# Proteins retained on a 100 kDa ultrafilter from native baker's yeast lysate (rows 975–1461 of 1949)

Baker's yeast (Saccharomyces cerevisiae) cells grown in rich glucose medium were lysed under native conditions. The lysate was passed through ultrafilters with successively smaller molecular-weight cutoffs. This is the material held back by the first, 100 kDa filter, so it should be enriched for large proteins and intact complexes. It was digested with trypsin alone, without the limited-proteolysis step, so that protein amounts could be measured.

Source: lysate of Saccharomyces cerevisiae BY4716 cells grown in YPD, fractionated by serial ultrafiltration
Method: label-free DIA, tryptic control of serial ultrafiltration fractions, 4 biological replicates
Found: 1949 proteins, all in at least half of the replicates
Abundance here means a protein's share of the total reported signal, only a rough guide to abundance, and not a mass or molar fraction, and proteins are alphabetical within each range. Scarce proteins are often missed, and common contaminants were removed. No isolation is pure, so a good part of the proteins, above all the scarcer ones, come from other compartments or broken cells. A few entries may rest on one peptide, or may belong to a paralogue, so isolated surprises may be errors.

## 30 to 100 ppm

| gene | protein name |
| --- | --- |
| AAP1 | Alanine/arginine aminopeptidase |
| ADE12 | Adenylosuccinate synthetase |
| ADH3 | Alcohol dehydrogenase 3, mitochondrial |
| AIM3 | Altered inheritance of mitochondria protein 3 |
| AKL1 | Serine/threonine-protein kinase AKL1 |
| ALD2 | Aldehyde dehydrogenase [NAD(P)+] 1 |
| ALO1 | D-arabinono-1,4-lactone oxidase |
| APD1 | Actin patches distal protein 1 |
| ARA1 | D-arabinose dehydrogenase [NAD(P)+] heavy chain |
| ARE2 | Sterol O-acyltransferase 2 |
| ARF1 | ADP-ribosylation factor 1 |
| ARX1 | Probable metalloprotease ARX1 |
| ASF1 | Histone chaperone ASF1 |
| ASK1 | DASH complex subunit ASK1 |
| ATG27 | Autophagy-related protein 27 |
| ATG42 | Vacuolar serine-type carboxypeptidase ATG42 |
| ATP3 | ATP synthase subunit gamma, mitochondrial |
| AVT1 | Vacuolar amino acid transporter 1 |
| BNI1 | Protein BNI1 |
| BRO1 | Vacuolar-sorting protein BRO1 |
| BUD21 | U3 small nucleolar RNA-associated protein 16 |
| BZZ1 | Protein BZZ1 |
| CAM1 | Elongation factor 1-gamma 1 |
| CAP1 | F-actin-capping protein subunit alpha |
| CDC14 | Tyrosine-protein phosphatase CDC14 |
| CDC31 | Cell division control protein 31 |
| CDC55 | Protein phosphatase PP2A regulatory subunit B |
| CDC8 | Thymidylate kinase |
| CHC1 | Clathrin heavy chain |
| CLU1 | Clustered mitochondria protein 1 |
| CNA1 | Serine/threonine-protein phosphatase 2B catalytic subunit A1 |
| CNB1 | Calcineurin subunit B |
| COT1 | Vacuolar zinc transporter COT1 |
| COX6 | Cytochrome c oxidase subunit 6, mitochondrial |
| CPS1 | Carboxypeptidase S |
| CUE1 | Coupling of ubiquitin conjugation to ER degradation protein 1 |
| CUE4 | CUE domain-containing protein CUE4 |
| CUP1-1/CUP1-2 | Copper metallothionein 1-1 |
| DAD1 | DASH complex subunit DAD1 |
| DBP10 | ATP-dependent RNA helicase DBP10 |
| DBP3 | ATP-dependent RNA helicase DBP3 |
| DDI1 | DNA damage-inducible protein 1 |
| DID4 | DOA4-independent degradation protein 4 |
| DIG1 | Down-regulator of invasive growth 1 |
| DLS1 | Protein DLS1 |
| DNF2 | Phospholipid-transporting ATPase DNF2 |
| DOG2 | 2-deoxyglucose-6-phosphate phosphatase 2 |
| DOT5 | Peroxiredoxin DOT5 |
| DPB4 | DNA polymerase epsilon subunit D |
| DRE2 | Fe-S cluster assembly protein DRE2 |
| DYN2 | Dynein light chain 1, cytoplasmic |
| ECM1 | Shuttling pre-60S factor ECM1 |
| ECM19 | Protein ECM19 |
| EFR3 | Protein EFR3 |
| ELO2 | Fatty acid elongase 2 |
| EMP47 | Protein EMP47 |
| ERB1 | Ribosome biogenesis protein ERB1 |
| ETR1 | Enoyl-[acyl-carrier-protein] reductase, mitochondrial |
| ETT1 | Enhancer of translation termination 1 |
| FAP7 | Adenylate kinase isoenzyme 6 homolog FAP7 |
| FMP46 | Putative redox protein FMP46, mitochondrial |
| GAR1 | H/ACA ribonucleoprotein complex subunit GAR1 |
| GBP2 | Serine/arginine (SR)-type shuttling mRNA binding protein GBP2 |
| GCD11 | Eukaryotic translation initiation factor 2 subunit gamma |
| GCV1 | Aminomethyltransferase, mitochondrial |
| GDI1 | Rab GDP-dissociation inhibitor |
| GET3 | ATPase GET3 |
| GGA2 | ADP-ribosylation factor-binding protein GGA2 |
| GLE2 | mRNA export factor GLE2 |
| GOS1 | Golgi SNAP receptor complex member 1 |
| GPH1 | Glycogen phosphorylase |
| GRE2 | NADPH-dependent methylglyoxal reductase GRE2 |
| GSH1 | Glutamate--cysteine ligase |
| HAA1 | Transcriptional activator HAA1 |
| HAL5 | Serine/threonine-protein kinase HAL5 |
| HER1 | HMG2-induced ER-remodeling protein 1 |
| HIS1 | ATP phosphoribosyltransferase |
| HIS3 | Imidazoleglycerol-phosphate dehydratase |
| HOS3 | Histone deacetylase HOS3 |
| HTS1 | Histidine--tRNA ligase, mitochondrial |
| HUG1 | MEC1-mediated checkpoint protein HUG1 |
| ILV6 | Acetolactate synthase small subunit, mitochondrial |
| IMD4 | Inosine-5'-monophosphate dehydrogenase 4 |
| IMP3 | U3 small nucleolar ribonucleoprotein protein IMP3 |
| IOC3 | ISWI one complex protein 3 |
| IOC4 | ISWI one complex protein 4 |
| IRC24 | Benzil reductase ((S)-benzoin forming) IRC24 |
| ISU2 | Iron sulfur cluster assembly protein 2, mitochondrial |
| IVY1 | Protein IVY1 |
| IWR1 | RNA polymerase II nuclear localization protein IWR1 |
| KRR1 | KRR1 small subunit processome component |
| KTR4 | Probable mannosyltransferase KTR4 |
| LAP2 | Leucine aminopeptidase 2 |
| LAP3 | Cysteine proteinase 1, mitochondrial |
| LCL2 | Long chronological lifespan protein 2 |
| LEM3 | Phospholipid-transporting ATPase accessory subunit LEM3 |
| LEU4 | 2-isopropylmalate synthase |
| LPD1 | Dihydrolipoyl dehydrogenase, mitochondrial |
| LSC1 | Succinate--CoA ligase [ADP-forming] subunit alpha, mitochondrial |
| LSG1 | Large subunit GTPase 1 |
| LSM4 | LSM complex subunit LSM4 |
| MAM33 | Mitochondrial acidic protein MAM33 |
| MED11 | Mediator of RNA polymerase II transcription subunit 11 |
| MED4 | Mediator of RNA polymerase II transcription subunit 4 |
| MET12 | Methylenetetrahydrofolate reductase 1 |
| MIG1 | Regulatory protein MIG1 |
| MLC2 | Myosin light chain 2 |
| MPM1 | Mitochondrial peculiar membrane protein 1 |
| MRT4 | Ribosome assembly factor MRT4 |
| NBP35 | Cytosolic Fe-S cluster assembly factor NBP35 |
| NIF3 | NGG1-interacting factor 3 |
| NIP1 | Eukaryotic translation initiation factor 3 subunit C |
| NKP1 | Inner kinetochore subunit NKP1 |
| NOP2 | 25S rRNA (cytosine(2870)-C(5))-methyltransferase |
| NOP4 | Nucleolar protein 4 |
| NOT3 | General negative regulator of transcription subunit 3 |
| NUP116 | Nucleoporin NUP116/NSP116 |
| NUT2 | Mediator of RNA polymerase II transcription subunit 10 |
| OCA1 | Putative tyrosine-protein phosphatase OCA1 |
| OM45 | Mitochondrial outer membrane protein OM45 |
| OSH7 | Oxysterol-binding protein homolog 7 |
| PAM1 | Protein PAM1 |
| PAM16 | Mitochondrial import inner membrane translocase subunit TIM16 |
| PAM18 | Mitochondrial import inner membrane translocase subunit TIM14 |
| PBP2 | PAB1-binding protein 2 |
| PDX1 | Pyruvate dehydrogenase complex protein X component, mitochondrial |
| PEP1 | Vacuolar protein sorting/targeting protein VPS10 |
| PEX14 | Peroxisomal membrane protein PEX14 |
| PGA2 | Processing of GAS1 and ALP protein 2 |
| PHB1 | Prohibitin-1 |
| PHO8 | Repressible alkaline phosphatase |
| PMT6 | Dolichyl-phosphate-mannose--protein mannosyltransferase 6 |
| PNO1 | Pre-rRNA-processing protein PNO1 |
| PRE1 | Proteasome subunit beta type-4 |
| PRE3 | Proteasome subunit beta type-1 |
| PRE5 | Proteasome subunit alpha type-6 |
| PRO1 | Glutamate 5-kinase |
| PRS3 | Ribose-phosphate pyrophosphokinase 3 |
| PRY1 | Protein PRY1 |
| PSP1 | Protein PSP1 |
| PTK2 | Serine/threonine-protein kinase PTK2/STK2 |
| PUS1 | tRNA pseudouridine synthase 1 |
| PWP1 | Periodic tryptophan protein 1 |
| PXL1 | Paxillin-like protein 1 |
| QRI1 | UDP-N-acetylglucosamine pyrophosphorylase |
| REE1 | Regulation of enolase protein 1 |
| REH1 | Cytoplasmic 60S subunit biogenesis factor REH1 |
| REI1 | Cytoplasmic 60S subunit biogenesis factor REI1 |
| REX2 | Oligoribonuclease, mitochondrial |
| RFA3 | Replication factor A protein 3 |
| RLI1 | Translation initiation factor RLI1 |
| RNR1 | Ribonucleoside-diphosphate reductase large chain 1 |
| ROD1 | Protein ROD1 |
| RPA49 | DNA-directed RNA polymerase I subunit RPA49 |
| RPB11 | DNA-directed RNA polymerase II subunit RPB11 |
| RPB8 | DNA-directed RNA polymerases I, II, and III subunit RPABC3 |
| RPC82 | DNA-directed RNA polymerase III subunit RPC3 |
| RPN1 | 26S proteasome regulatory subunit RPN1 |
| RPT3 | 26S proteasome regulatory subunit 6B homolog |
| RPT4 | 26S proteasome subunit RPT4 |
| RQC2 | Ribosome quality control complex subunit 2 |
| RRP15 | Ribosomal RNA-processing protein 15 |
| RRP3 | ATP-dependent rRNA helicase RRP3 |
| RSC3 | Chromatin structure-remodeling complex protein RSC3 |
| RSC8 | Chromatin structure-remodeling complex protein RSC8 |
| RTC1 | Restriction of telomere capping protein 1 |
| RTF1 | RNA polymerase-associated protein RTF1 |
| RTN2 | Reticulon-like protein 2 |
| RTT103 | Regulator of Ty1 transposition protein 103 |
| SAN1 | Protein SAN1 |
| SCL1 | Proteasome subunit alpha type-1 |
| SCW10 | Probable family 17 glucosidase SCW10 |
| SDA1 | Protein SDA1 |
| SDH5 | Succinate dehydrogenase assembly factor 2, mitochondrial |
| SDS22 | Protein phosphatase 1 regulatory subunit SDS22 |
| SEC14 | SEC14 cytosolic factor |
| SEC18 | Vesicular-fusion protein SEC18 |
| SEC21 | Coatomer subunit gamma |
| SEC26 | Coatomer subunit beta |
| SEG1 | Eisosome protein SEG1 |
| SEG2 | Eisosome protein SEG2 |
| SFH5 | Phosphatidylinositol transfer protein SFH5 |
| SFM1 | Protein arginine N-methyltransferase SFM1 |
| SFT1 | Protein transport protein SFT1 |
| SGT1 | Protein SGT1 |
| SIT4 | Serine/threonine-protein phosphatase PP1-1 |
| SLF1 | Protein SLF1 |
| SLX9 | Ribosome biogenesis protein SLX9 |
| SML1 | Ribonucleotide reductase inhibitor protein SML1 |
| SNA4 | Protein SNA4 |
| SNF6 | Transcription regulatory protein SNF6 |
| SPB1 | 27S pre-rRNA (guanosine(2922)-2'-O)-methyltransferase |
| SPC24 | Kinetochore protein SPC24 |
| SPP41 | Protein SPP41 |
| SPT15 | TATA-box-binding protein |
| SPT5 | Transcription elongation factor SPT5 |
| SSD1 | Protein SSD1 |
| STB3 | Protein STB3 |
| STE3 | Pheromone a factor receptor |
| STF2 | ATPase-stabilizing factor 15 kDa protein |
| STH1 | Nuclear protein STH1/NPS1 |
| SUB2 | ATP-dependent RNA helicase SUB2 |
| SUS1 | SAGA complex subunit SUS1 |
| SVF1 | Ceramide-binding protein SVF1 |
| TAE1 | Alpha N-terminal protein methyltransferase 1 |
| TAF10 | SAGA complex/transcription factor TFIID complex subunit TAF10 |
| TCP1 | T-complex protein 1 subunit alpha |
| TIM23 | Mitochondrial import inner membrane translocase subunit TIM23 |
| TMA108 | Protein TMA108 |
| TMA20 | Translation machinery-associated protein 20 |
| TOA1 | Transcription initiation factor IIA large subunit |
| TOM20 | Mitochondrial import receptor subunit TOM20 |
| TY2A-C | Transposon Ty2-C Gag polyprotein |
| UBX4 | UBX domain-containing protein 4 |
| UBX5 | UBX domain-containing protein 5 |
| UFD2 | E4 ubiquitin-protein ligase UFD2 |
| URA2 | Multifunctional protein URA2 |
| URA7 | CTP synthase 1 |
| URM1 | Ubiquitin-related modifier 1 |
| UTP11 | U3 small nucleolar RNA-associated protein 11 |
| VPS4 | Vacuolar protein sorting-associated protein 4 |
| VPS5 | Vacuolar protein sorting-associated protein 5 |
| VTC2 | Vacuolar transporter chaperone complex subunit 2 |
| WRS1 | Tryptophan--tRNA ligase, cytoplasmic |
| YBR062C | Uncharacterized RING finger protein YBR062C |
| YCR016W | Uncharacterized protein YCR016W |
| YCR087C-A | UPF0743 protein YCR087C-A |
| YGR210C | Uncharacterized GTP-binding protein YGR210C |
| YIP3 | Prenylated Rab acceptor 1 |
| YIP4 | Protein YIP4 |
| YJR142W | Uncharacterized protein YJR142W |
| YMR090W | UPF0659 protein YMR090W |
| YMR178W | Uncharacterized protein YMR178W |
| YNL050C | Uncharacterized protein YNL050C |
| YPR063C | Uncharacterized protein YPR063C |
| YPS1 | Aspartic proteinase 3 |
| YUH1 | Ubiquitin carboxyl-terminal hydrolase YUH1 |

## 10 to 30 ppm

| gene | protein name |
| --- | --- |
| AAH1 | Adenine deaminase |
| ABF1 | ARS-binding factor 1 |
| ADD37 | Alpha1-proteinase inhibitor-degradation deficient protein 37 |
| ADI1 | Acireductone dioxygenase |
| AGE2 | ADP-ribosylation factor GTPase-activating protein effector protein 2 |
| AIM2 | Protein AIM2 |
| ALE1 | Lysophospholipid acyltransferase |
| AMS1 | Alpha-mannosidase |
| APL5 | AP-3 complex subunit delta |
| APT1 | Adenine phosphoribosyltransferase 1 |
| ARP4 | Actin-related protein 4 |
| ARP8 | Actin-like protein ARP8 |
| ARP9 | Actin-like protein ARP9 |
| ATP7 | ATP synthase subunit d, mitochondrial |
| AVL9 | Late secretory pathway protein AVL9 |
| BAT1 | Branched-chain-amino-acid aminotransferase, mitochondrial |
| BFR2 | Protein BFR2 |
| BOI2 | BEM1-interacting protein 2 |
| BOL1 | BolA-like protein 1 |
| BOS1 | Protein transport protein BOS1 |
| BRE5 | UBP3-associated protein BRE5 |
| BRX1 | Ribosome biogenesis protein BRX1 |
| BSP1 | F-actin capping regulator BSP1 |
| BUD3 | Bud site selection protein 3 |
| BUD6 | Bud site selection protein 6 |
| CCP1 | Cytochrome c peroxidase, mitochondrial |
| CCR4 | CCR4-Not complex 3'-5'-exoribonuclease subunit Ccr4 |
| CDC11 | Cell division control protein 11 |
| CDC21 | Thymidylate synthase |
| CET1 | mRNA-capping enzyme subunit beta |
| CEX1 | Cytoplasmic export protein 1 |
| CGI121 | EKC/KEOPS complex subunit CGI121 |
| CGR1 | rRNA-processing protein CGR1 |
| CMK1 | Calcium/calmodulin-dependent protein kinase I |
| CMP2 | Serine/threonine-protein phosphatase 2B catalytic subunit A2 |
| COR1 | Cytochrome b-c1 complex subunit 1, mitochondrial |
| COX14 | Cytochrome c oxidase assembly protein COX14 |
| CPR7 | Peptidyl-prolyl cis-trans isomerase CYP7 |
| CRZ1 | Transcriptional regulator CRZ1 |
| CST6 | ATF/CREB activator 2 |
| CTS1 | Endochitinase |
| CYB5 | Cytochrome b5 |
| CYC1 | Cytochrome c isoform 1 |
| CYC3 | Holocytochrome-c synthase |
| DFG5 | Mannan endo-1,6-alpha-mannosidase DFG5 |
| DIS3 | Exosome complex exonuclease DIS3 |
| DPH2 | 2-(3-amino-3-carboxypropyl)histidine synthase subunit 2 |
| DRS1 | ATP-dependent RNA helicase DRS1 |
| DUO1 | DASH complex subunit DUO1 |
| DUS3 | tRNA-dihydrouridine(47) synthase [NAD(P)(+)] |
| ECM4 | Glutathione S-transferase omega-like 2 |
| EDC3 | Enhancer of mRNA-decapping protein 3 |
| EMI2 | Putative glucokinase-2 |
| FAA4 | Long-chain-fatty-acid--CoA ligase 4 |
| FAF1 | Protein FAF1 |
| FAR8 | Factor arrest protein 8 |
| FLC1 | Flavin carrier protein 1 |
| FSH1 | Family of serine hydrolases 1 |
| FUN30 | ATP-dependent helicase FUN30 |
| FUR1 | Uracil phosphoribosyltransferase |
| GAD1 | Glutamate decarboxylase |
| GCD2 | Translation initiation factor eIF2B subunit delta |
| GCN1 | eIF-2-alpha kinase activator GCN1 |
| GCR2 | Glycolytic genes transcriptional activator GCR2 |
| GDH2 | NAD-specific glutamate dehydrogenase |
| GFA1 | Glutamine--fructose-6-phosphate aminotransferase [isomerizing] |
| GIP3 | GLC7-interacting protein 3 |
| GLR1 | Glutathione reductase |
| GNP1 | High-affinity glutamine permease |
| GPD1 | Glycerol-3-phosphate dehydrogenase [NAD(+)] 1 |
| GPM2 | Phosphoglycerate mutase 2 |
| GRX8 | Glutaredoxin-8 |
| GTS1 | Protein GTS1 |
| GYP5 | GTPase-activating protein GYP5 |
| HAS1 | ATP-dependent RNA helicase HAS1 |
| HEK2 | Heterogeneous nuclear rnp K-like protein 2 |
| HLJ1 | Protein HLJ1 |
| HMG2 | 3-hydroxy-3-methylglutaryl-coenzyme A reductase 2 |
| HOT13 | Helper of Tim protein 13 |
| HRB1 | Serine/arginine (SR)-type shuttling mRNA binding protein HRB1 |
| HTL1 | High temperature lethal protein 1 |
| HUA1 | Proline-rich protein HUA1 |
| IES4 | Ino eighty subunit 4 |
| IES6 | Chromatin-remodeling complex subunit IES6 |
| IGD1 | Inhibitor of glycogen debranching 1 |
| INH1 | F(1)-ATPase inhibitor IF(1), mitochondrial |
| ISN1 | IMP-specific 5'-nucleotidase 1 |
| IST3 | U2 snRNP component IST3 |
| KCS1 | Inositol hexakisphosphate kinase 1 |
| KRE2 | Glycolipid 2-alpha-mannosyltransferase |
| KSP1 | Serine/threonine-protein kinase KSP1 |
| LCB1 | Serine palmitoyltransferase 1 |
| LCB2 | Serine palmitoyltransferase 2 |
| LCP5 | U3 small nucleolar ribonucleoprotein protein LCP5 |
| LEC1 | PX domain-containing protein LEC1 |
| LYS21 | Homocitrate synthase, mitochondrial |
| MAE1 | NAD-dependent malic enzyme, mitochondrial |
| MCM4 | DNA replication licensing factor MCM4 |
| MCM6 | DNA replication licensing factor MCM6 |
| MFT1 | THO complex subunit MFT1 |
| MHP1 | MAP-homologous protein 1 |
| MID2 | Cell wall integrity sensor MID2 |
| MIX23 | Mitochondrial intermembrane space cysteine motif-containing protein MIX23 |
| MPD1 | Protein disulfide-isomerase MPD1 |
| MSN2 | Zinc finger protein MSN2 |
| MSO1 | Protein MSO1 |
| MSS4 | Phosphatidylinositol 4-phosphate 5-kinase MSS4 |
| MYO2 | Myosin-2 |
| NAB3 | Nuclear polyadenylated RNA-binding protein 3 |
| NBP2 | NAP1-binding protein 2 |
| NGL2 | RNA exonuclease NGL2 |
| NMA111 | Pro-apoptotic serine protease NMA111 |
| NMA2 | Nicotinamide/nicotinic acid mononucleotide adenylyltransferase 2 |
| NSA2 | Ribosome biogenesis protein NSA2 |
| NUP145 | Nucleoporin NUP145 |
| NVJ2 | Nucleus-vacuole junction protein 2 |
| ORM1 | Protein ORM1 |
| OSM1 | Fumarate reductase 2 |
| OTU1 | Ubiquitin thioesterase OTU1 |
| PCM1 | Phosphoacetylglucosamine mutase |
| PCS60 | Oxalate--CoA ligase |
| PET191 | Mitochondrial protein PET191 |
| PGC1 | Phosphatidylglycerol phospholipase C |
| PGD1 | Mediator of RNA polymerase II transcription subunit 3 |
| PIB2 | Glutamine sensor PIB2 |
| PIH1 | Protein interacting with Hsp90 1 |
| PMT1 | Dolichyl-phosphate-mannose--protein mannosyltransferase 1 |
| PMU1 | Probable phosphoglycerate mutase PMU1 |
| POL1 | DNA polymerase alpha catalytic subunit A |
| PPH21 | Serine/threonine-protein phosphatase PP2A-1 catalytic subunit |
| PPZ1 | Serine/threonine-protein phosphatase PP-Z1 |
| PRX1 | Peroxiredoxin PRX1, mitochondrial |
| PUF3 | mRNA-binding protein PUF3 |
| RAS1 | Ras-like protein 1 |
| RBK1 | Ribokinase |
| RCK2 | Serine/threonine-protein kinase RCK2 |
| RDS3 | Pre-mRNA-splicing factor RDS3 |
| REP2 | Partitioning protein REP2 |
| RHO3 | GTP-binding protein RHO3 |
| RHO5 | GTP-binding protein RHO5 |
| RIX1 | Pre-rRNA-processing protein RIX1 |
| RNA15 | mRNA 3'-end-processing protein RNA15 |
| RNQ1 | [PIN+] prion protein RNQ1 |
| RPL34B | Large ribosomal subunit protein eL34B |
| RPN3 | 26S proteasome regulatory subunit RPN3 |
| RPN9 | 26S proteasome regulatory subunit RPN9 |
| RRP36 | rRNA biogenesis protein RRP36 |
| RRP42 | Exosome complex component RRP42 |
| RRS1 | Regulator of ribosome biosynthesis |
| RSC6 | Chromatin structure-remodeling complex protein RSC6 |
| RSP5 | E3 ubiquitin-protein ligase RSP5 |
| RTG3 | Retrograde regulation protein 3 |
| SAM2 | S-adenosylmethionine synthase 2 |
| SCS7 | Ceramide very long chain fatty acid hydroxylase SCS7 |
| SCY1 | Protein kinase-like protein SCY1 |
| SDC1 | COMPASS component SDC1 |
| SEC24 | Protein transport protein SEC24 |
| SEC27 | Coatomer subunit beta' |
| SEC9 | Protein transport protein SEC9 |
| SFB2 | SED5-binding protein 2 |
| SGF29 | SAGA complex subunit SGF29 |
| SHE10 | Outer spore wall assembly protein SHE10 |
| SIC1 | Protein SIC1 |
| SIL1 | Nucleotide exchange factor SIL1 |
| SIS2 | Phosphopantothenoylcysteine decarboxylase subunit SIS2 |
| SKG1 | Suppressor of lethality of KEX2 GAS1 double null mutant protein 1 |
| SKG3 | Protein SKG3 |
| SKG6 | Protein SKG6 |
| SLA2 | Protein SLA2 |
| SLC1 | 1-acyl-sn-glycerol-3-phosphate acyltransferase |
| SLM1 | Phosphatidylinositol 4,5-bisphosphate-binding protein SLM1 |
| SMB1 | Small nuclear ribonucleoprotein-associated protein B |
| SNU23 | 23 kDa U4/U6.U5 small nuclear ribonucleoprotein component |
| SOK2 | Protein SOK2 |
| SPC19 | DASH complex subunit SPC19 |
| SPF1 | Endoplasmic reticulum transmembrane helix translocase |
| SPT4 | Transcription elongation factor SPT4 |
| SPT6 | Transcription elongation factor SPT6 |
| SPT7 | SAGA complex subunit SPT7 |
| SRB7 | Mediator of RNA polymerase II transcription subunit 21 |
| SRC1 | Inner nuclear membrane protein SRC1 |
| SRP54 | Signal recognition particle subunit SRP54 |
| SSU72 | RNA polymerase II subunit A C-terminal domain phosphatase SSU72 |
| SUI2 | Eukaryotic translation initiation factor 2 subunit alpha |
| SUM1 | Suppressor of mar1-1 protein |
| SWH1 | Oxysterol-binding protein homolog 1 |
| SYF2 | Pre-mRNA-splicing factor SYF2 |
| TAF12 | SAGA complex/transcription factor TFIID complex subunit TAF12 |
| TAH1 | TPR repeat-containing protein associated with Hsp90 |
| TAT1 | Valine/tyrosine/tryptophan amino-acid permease 1 |
| TCB1 | Tricalbin-1 |
| TCB2 | Tricalbin-2 |
| TCO89 | Target of rapamycin complex 1 subunit TCO89 |
| TDA1 | Serine/threonine-protein kinase TDA1 |
| TFA2 | Transcription initiation factor IIE subunit beta |
| TFB3 | RNA polymerase II transcription factor B subunit 3 |
| TFB5 | General transcription and DNA repair factor IIH subunit TFB5 |
| THP2 | THO complex subunit THP2 |
| TIM44 | Mitochondrial import inner membrane translocase subunit TIM44 |
| TIM50 | Mitochondrial import inner membrane translocase subunit TIM50 |
| TLG1 | t-SNARE affecting a late Golgi compartment protein 1 |
| TMA16 | Translation machinery-associated protein 16 |
| TMA17 | Translation machinery-associated protein 17 |
| TMA22 | Translation machinery-associated protein 22 |
| TMC1 | AN1-type zinc finger protein TMC1 |
| TPD3 | Protein phosphatase PP2A regulatory subunit A |
| TRS33 | Trafficking protein particle complex subunit 33 |
| TSR4 | 20S rRNA accumulation protein 4 |
| TY1A-OL | Transposon Ty1-OL Gag polyprotein |
| UBC4 | Ubiquitin-conjugating enzyme E2 4 |
| UBP13 | Ubiquitin carboxyl-terminal hydrolase 13 |
| UBP14 | Ubiquitin carboxyl-terminal hydrolase 14 |
| UBX7 | UBX domain-containing protein 7 |
| UME6 | Transcriptional regulatory protein UME6 |
| URA5 | Orotate phosphoribosyltransferase 1 |
| USO1 | Intracellular protein transport protein USO1 |
| VAC7 | Vacuolar segregation protein 7 |
| VAM3 | Syntaxin VAM3 |
| VBA4 | Vacuolar basic amino acid transporter 4 |
| VHS3 | Phosphopantothenoylcysteine decarboxylase subunit VHS3 |
| VMS1 | tRNA endonuclease VMS1 |
| VPS27 | Vacuolar protein sorting-associated protein 27 |
| VPS60 | Vacuolar protein-sorting-associated protein 60 |
| VTS1 | RNA-binding protein VTS1 |
| WBP1 | Dolichyl-diphosphooligosaccharide--protein glycosyltransferase subunit WBP1 |
| WHI2 | Growth regulation protein |
| WHI3 | Protein WHI3 |
| WTM2 | Transcriptional modulator WTM2 |
| YAK1 | Dual specificity protein kinase YAK1 |
| YBR053C | Uncharacterized protein YBR053C |
| YCK3 | Casein kinase I homolog 3 |
| YEL043W | Uncharacterized protein YEL043W |
| YER152C | Uncharacterized protein YER152C |
| YGR054W | Eukaryotic translation initiation factor 2A |
| YHR127W | Uncharacterized protein YHR127W |
| YIL002W-A | Uncharacterized protein YIL002W-A |
| YIL055C | Uncharacterized protein YIL055C |
| YJR012C | Uncharacterized protein YJR012C |
| YKR018C | IML2-like protein YKR018C |
| YKT6 | Synaptobrevin homolog YKT6 |
| YLR126C | Putative glutamine amidotransferase YLR126C |
| YLR413W | Cell membrane protein YLR413W |
| YMR099C | Glucose-6-phosphate 1-epimerase |
| YMR124W | Uncharacterized protein YMR124W |
| YMR196W | Uncharacterized protein YMR196W |
| YNL247W | Cysteine--tRNA ligase |
| YPR127W | Putative pyridoxal reductase |
| YPT1 | GTP-binding protein YPT1 |
| YTH1 | mRNA 3'-end-processing protein YTH1 |
| ZDS1 | Protein ZDS1 |